Title: Gigyf2 GRB10-interacting GYF protein 2, Mus musculus [Q6Y7W8] (entries 1 to 165 of 331)

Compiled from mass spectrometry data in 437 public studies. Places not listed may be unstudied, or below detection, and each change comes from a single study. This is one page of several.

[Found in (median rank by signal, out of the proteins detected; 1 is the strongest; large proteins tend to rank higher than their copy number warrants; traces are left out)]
* activated CD4+ T cells — no. 310 of 4600 (2 studies, 260 to 360)
* E0771 cells — no. 610 of 6000 (1 study)
* Hoxb8-derived macrophages — no. 530 of 4300 (1 study)
* MH22a cells — no. 840 of 6300 (1 study)
* induced regulatory T cells — no. 680 of 3800 (1 study)
* B16-F10 cells — no. 1100 of 7400 (1 study)
* naive CD4+ T cells — no. 860 of 4200 (2 studies, 640 to 1100)
* lung adenocarcinoma cells — no. 1100 of 5500 (1 study)
* blood progenitor cells — no. 1300 of 8300 (1 study)
* RAW264.7 cells (Mus musculus with Streptococcus suis) — no. 810 of 2800 (1 study)
* femur — no. 1300 of 6200 (1 study)
* spinal cord neural stem cells — no. 1200 of 5400 (1 study)
* LLC cells — no. 1200 of 5500 (1 study)
* ML-1 cells — no. 1400 of 7000 (1 study)
* lung fibroblasts — no. 1400 of 7100 (1 study)
* pluripotent stem cells — no. 1400 of 7000 (1 study)
* CGR8 cells — no. 1300 of 6000 (1 study)
* spermatocytes — no. 1500 of 7000 (1 study)
* MIN6 cells — no. 1600 of 8300 (1 study)
* Ba/F3 cells — no. 1300 of 4900 (3 studies, 1200 to 2000)
* skin fibroblasts — no. 1300 of 5400 (1 study)
* pre-B cells — no. 1000 of 3100 (1 study)
* lymph node T cells — no. 1500 of 7000 (1 study)
* embryo head — no. 1600 of 7400 (1 study)
* mammary tumor cells — no. 990 of 2700 (1 study)
* Th2 cells — no. 1600 of 7200 (2 studies, 1300 to 2000)
* B16 cells — no. 1400 of 5600 (1 study)
* posterior presomitic mesoderm — no. 1700 of 7400 (1 study)
* podocytes — no. 1700 of 7400 (1 study)
* BV-2 cells — no. 1500 of 6200 (3 studies, 1200 to 3200)
* muscle stem cells — no. 1600 of 6900 (1 study)
* embryonic stem cells — no. 1400 of 5000 (25 studies, middle half 1300 to 1600)
* reticulocytes — no. 870 of 1900 (1 study)
* somites — no. 1800 of 7500 (1 study)
* activated splenocytes — no. 1400 of 5000 (1 study)
* activated B cells — no. 1800 of 7800 (2 studies, 1500 to 2200)
* head — no. 1600 of 5800 (1 study)
* monocytic MDSCs — no. 900 of 1900 (1 study)
* intestinal epithelial cells — no. 1800 of 7300 (1 study)
* forearm bone — no. 1700 of 6400 (1 study)
* CD8+ T cells — no. 1700 of 6600 (13 studies, middle half 1200 to 2800)
* forebrain excitatory neurons — no. 1400 of 4700 (1 study)
* anterior presomitic mesoderm — no. 1900 of 7500 (1 study)
* neocortex — no. 1500 of 5100 (1 study)
* gastruloids — no. 1500 of 5000 (1 study)
* Th17 cells — no. 1500 of 4600 (2 studies, 1200 to 1800)
* LM3 cells — no. 1700 of 5800 (1 study)
* NIH-3T3 cells — no. 1600 of 5300 (6 studies, 940 to 2100)
* NCU10K cells — no. 1300 of 3600 (1 study)
* KPK cells — no. 1400 of 3700 (1 study)
* CLU177 cells — no. 1400 of 4100 (1 study)
* fibroblasts — no. 1800 of 6400 (2 studies, 1700 to 1900)
* BMA3.1A7 cells — no. 1700 of 5500 (1 study)
* pelvis — no. 1800 of 6100 (1 study)
* hippocampal neurons — no. 2000 of 7300 (2 studies, 400 to 3600)
* C2C12 myotubes — no. 1700 of 5300 (2 studies, 1100 to 2300)
* TtT/GF cells — no. 1100 of 2000 (1 study)
* mast cells — no. 1900 of 6600 (1 study)
* KP-1 cells — no. 1400 of 3600 (1 study)
* pancreas — no. 2000 of 7000 (3 studies, 730 to 2100)
* Neuro-2a cells — no. 2000 of 6900 (3 studies, 1800 to 2300)
* fetal liver HSPCs — no. 1400 of 3300 (1 study)
* nucleus pulposus — no. 1600 of 4300 (1 study)
* MutuDC cells — no. 2000 of 6400 (1 study)
* cortical neurons — no. 2000 of 6500 (4 studies, 1500 to 3200)
* kidney medullary cells — no. 1600 of 4200 (1 study)
* liver endothelial cells — no. 1600 of 4100 (1 study)
* intestinal organoids — no. 1700 of 4600 (3 studies, 1600 to 2200)
* colon epithelial cells — no. 1900 of 5800 (4 studies, 1400 to 2300)
* cytotoxic T cells — no. 2100 of 6600 (5 studies, 1300 to 2700)
* Pfa1 embryonic fibroblasts — no. 1100 of 1900 (1 study)
* N9 microglia — no. 2000 of 6300 (1 study)
* B cells — no. 2000 of 6000 (3 studies, 960 to 3600)
* Paneth cells (Mus musculus with Salmonella enterica) — no. 1700 of 4600 (1 study)
* hepatocytes — no. 2100 of 6600 (3 studies, 1100 to 2800)
* RAW264.7 cells — no. 1800 of 4900 (5 studies, 1200 to 3100)
* spinal cord stem cell cultures — no. 1800 of 4900 (1 study)
* bone marrow monocytes — no. 1700 of 4100 (1 study)
* intestine — no. 2300 of 7600 (3 studies, 1400 to 2700)
* J774A.1 cells — no. 2000 of 5900 (1 study)
* preCFU-E bone marrow progenitors — no. 1800 of 4400 (1 study)
* lineage-negative bone marrow cells — no. 1700 of 4000 (1 study)
* blastocyst — no. 1800 of 4400 (3 studies, 1500 to 1800)
* embryonic fibroblasts — no. 2100 of 6400 (21 studies, middle half 1800 to 2400)
* mini-oocytes — no. 2100 of 6000 (1 study)
* immortalized bone marrow-derived macrophages — no. 1800 of 4400 (5 studies, 980 to 2100)
* olfactory bulb — no. 1600 of 3600 (3 studies, 1400 to 3300)
* C2C12 cells — no. 2100 of 6100 (2 studies)
* Paneth cells — no. 1900 of 4600 (1 study)
* hepatoma cells — no. 2600 of 8600 (1 study)
* Pfa1 cells — no. 1800 of 4100 (1 study)
* embryo — no. 2100 of 5400 (2 studies, 1500 to 2600)
* tenocytes — no. 2200 of 6200 (1 study)
* AML12 cells — no. 2200 of 5800 (2 studies, 1800 to 2500)
* small intestine — no. 2200 of 6000 (2 studies, 1800 to 2600)
* T cells — no. 2200 of 6100 (3 studies, 2100 to 2500)
* Hepa 1-6 cells — no. 2200 of 6100 (2 studies, 1400 to 3100)
* bone marrow-derived macrophages — no. 2200 of 6100 (9 studies, middle half 1300 to 2600)
* neural stem cells — no. 1800 of 4000 (3 studies, 1400 to 2700)
* Hoxb8-FL cells — no. 1500 of 2600 (1 study)
* spermatogonia — no. 2300 of 5900 (2 studies, 2000 to 2600)
* osteoclasts — no. 1700 of 3400 (1 study)
* CT26 cells — no. 1400 of 2100 (1 study)
* renal proximal tubule cells — no. 1300 of 2000 (1 study)
* cortical GFP-negative cells — no. 1700 of 3200 (1 study)
* NSC-34 cells — no. 2400 of 6300 (1 study)
* natural killer cells — no. 2100 of 4600 (1 study)
* primary myoblasts — no. 2200 of 5000 (2 studies, 1900 to 2400)
* iKras PDAC cells — no. 2200 of 5100 (1 study)
* colon epithelium (Mus musculus with Citrobacter rodentium) — no. 2500 of 6300 (1 study)
* pericytes — no. 2200 of 5000 (1 study)
* calvarial osteoblasts — no. 2200 of 4800 (1 study)
* calvaria — no. 2100 of 4600 (1 study)
* AML cells — no. 2400 of 5600 (1 study)
* bone marrow inflammatory monocytes — no. 2600 of 6700 (1 study)
* ileum — no. 2500 of 6100 (1 study)
* IMG microglial cells — no. 2800 of 7700 (2 studies, 2400 to 3200)
* pancreatic islets — no. 2400 of 5900 (5 studies, 730 to 3900)
* intestinal crypts — no. 2000 of 4100 (1 study)
* ovary — no. 2700 of 6900 (2 studies, 1700 to 3600)
* jejunum — no. 2600 of 6700 (2 studies, 2400 to 2900)
* mIMCD-3 cells — no. 2300 of 5100 (2 studies, 2100 to 2500)
* preMegE bone marrow progenitors — no. 2100 of 4200 (1 study)
* pancreatic cancer cells — no. 2700 of 7100 (1 study)
* primary hepatocytes — no. 2300 of 4900 (2 studies, 1800 to 2900)
* lung tumor — no. 2500 of 5500 (1 study)
* activated T cells — no. 1600 of 2300 (1 study)
* distal colon — no. 2600 of 6000 (1 study)
* microglia — no. 2600 of 6100 (6 studies, 640 to 4800)
* testis — no. 2600 of 5900 (7 studies, 1600 to 3800)
* proximal colon — no. 2600 of 5900 (1 study)
* diaphragm — no. 2600 of 6100 (1 study)
* spleen — no. 2900 of 7500 (9 studies, middle half 1900 to 3500)
* macrophages — no. 2500 of 5500 (2 studies, 2200 to 2800)
* immortalized macrophages — no. 2400 of 4900 (1 study)
* round spermatids — no. 2700 of 6100 (2 studies, 2000 to 3400)
* MPC3 cells — no. 1700 of 2500 (1 study)
* Hoxb8 progenitor cells — no. 2400 of 4800 (1 study)
* thalamus — no. 3300 of 8800 (1 study)
* liver — no. 2600 of 5600 (55 studies, middle half 2000 to 3100)
* dentate gyrus — no. 2400 of 4700 (1 study)
* neuroblastoma tumor — no. 3200 of 8200 (2 studies, 2800 to 3700)
* naive CD8+ T cells — no. 2400 of 4700 (2 studies, 2100 to 2800)
* primary neurons — no. 3400 of 9200 (1 study)
* glomeruli — no. 3500 of 9700 (1 study)
* large intestine — no. 3100 of 7300 (1 study)
* full-grown oocytes — no. 2400 of 4200 (1 study)
* retina — no. 3000 of 6500 (4 studies, 1900 to 3900)
* morula — no. 2400 of 4300 (2 studies, 1900 to 3000)
* spleen B cells — no. 2900 of 5900 (2 studies, 2300 to 3400)
* MEF cells — no. 2700 of 5100 (1 study)
* CD4+ T cells — no. 3100 of 7100 (6 studies, 1400 to 3800)
* cortical astrocytes — no. 3000 of 6500 (1 study)
* prefrontal cortex — no. 2900 of 6200 (3 studies, 2700 to 3100)
* bEnd.3 cells — no. 2700 of 5300 (2 studies, 2500 to 3000)
* visceral adipose tissue — no. 3000 of 6300 (2 studies, 2000 to 3900)
* skeletal muscle — no. 2700 of 5200 (4 studies, 1700 to 4900)
* cerebral cortex — no. 3100 of 6700 (6 studies, 2200 to 4200)
* reprogrammed hepatocytes — no. 2300 of 3800 (1 study)
* liver sinusoidal endothelial cells — no. 3100 of 6500 (1 study)
* muscle — no. 2300 of 3500 (1 study)
* paw skin — no. 3200 of 6900 (2 studies, 3000 to 3400)
* thymus — no. 3400 of 7800 (3 studies, 2200 to 3800)
* hematopoietic progenitor cells — no. 3200 of 6600 (1 study)
* bone marrow — no. 3400 of 7600 (2 studies, 3300 to 3500)